== Homo sapiens MIPOL1, Mirror-image polydactyly gene 1 protein [Q8TD10] ==

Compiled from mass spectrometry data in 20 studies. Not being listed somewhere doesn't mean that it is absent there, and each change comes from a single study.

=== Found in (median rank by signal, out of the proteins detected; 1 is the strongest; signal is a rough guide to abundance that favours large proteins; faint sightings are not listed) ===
- urinary bladder [rank 360 of 1600 (1 study)]
- chorionic villi [rank 550 of 1500 (1 study)]
- prostate [rank 860 of 2500 (1 study)]
- testis [rank 1000 of 2000 (1 study)]
- hESC-derived organoids [rank 4600 of 7200 (1 study)]
- PC-3 cells [rank 5300 of 9000 (1 study)]
- embryoid bodies [rank 6000 of 9500 (1 study)]
- induced pluripotent stem cells [rank 5800 of 8800 (2 studies, 5500 to 6100)]
- D283 Med cells [rank 6600 of 9600 (1 study)]
- iPSC-derived cardiomyocytes [rank 7300 of 11000 (1 study)]

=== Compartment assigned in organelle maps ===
- cytosol, including cytoskeleton [HCC827 cells]
- plasma membrane [HEK293 cells]

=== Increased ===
- MG132 vs DMSO in complete medium [human HEK293T cells]: 1.8-fold (n=4)
- day 1 vs day 0 of neuronal differentiation [H9 human embryonic stem cells differentiating into induced neurons by NGN2 induction]: 2.2-fold (n=2)
- day 2 vs day 0 of neuronal differentiation [H9 human embryonic stem cells differentiating into induced neurons by NGN2 induction]: 2.7-fold (n=2)
- day 4 vs day 0 of neuronal differentiation [H9 human embryonic stem cells differentiating into induced neurons by NGN2 induction]: 2.5-fold (n=2)
- day 6 vs day 0 of neuronal differentiation [H9 human embryonic stem cells differentiating into induced neurons by NGN2 induction]: 2.8-fold (n=2); this study has 3 more such comparisons
- day 7 of differentiation vs day 0 iPSCs [human Ff-I01 iPSCs differentiated into hepatocyte-like cells in 2D culture]: 2.3-fold (n=3)
- day 9 of differentiation vs day 0 iPSCs [human Ff-I01 iPSCs differentiated into hepatocyte-like cells in 2D culture]: 2-fold (n=3)
- day 11 of differentiation vs day 0 iPSCs [human Ff-I01 iPSCs differentiated into hepatocyte-like cells in 2D culture]: 2-fold (n=3)
- day 13 of differentiation vs day 0 iPSCs [human Ff-I01 iPSCs differentiated into hepatocyte-like cells in 2D culture]: 2.7-fold (n=3); this study has 2 more such comparisons
- talazoparib (50 nM, 48 h) vs DMSO [human MEL202 uveal melanoma cells with SF3B1 R625G mutation]: 1.9-fold (n=3)
- Sertoli cell only syndrome vs obstructive azoospermia with normal spermatogenesis [formalin-fixed paraffin-embedded testis biopsies from men with azoospermia]: 1.8-fold (n=9)

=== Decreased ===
- A. baumannii outer membrane vesicles (100 μg/ml, 3 h) vs PBS [human A549 lung epithelial cells]: 1.9-fold (n=5)
- embryoid bodies vs iPSCs [embryoid bodies differentiated from human hi12 iPSCs vs human hi12 induced pluripotent stem cells]: 1.4-fold (n=3)
- induced hepatocytes vs iPSCs, both control [induced hepatocytes differentiated from human iPSCs in culture vs human induced pluripotent stem cells]: 2.8-fold (n=5)
- Ngn2-induced neurons (18 days) vs hiPSCs [human hiPSC-derived Ngn2-induced neurons vs human hiPSCs]: 9.4-fold (n=2)
- stage T1 grade 2-3 vs stage Ta grade 1 tumours [urothelial bladder cancer tissue from patients]: 1.7-fold (n=6)

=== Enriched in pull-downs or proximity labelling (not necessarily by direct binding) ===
- GlcNAz labeling vs no GlcNAz [GlcNAz click-chemistry pull-downs from human HEK293T cells]: 9.8-fold (n=3)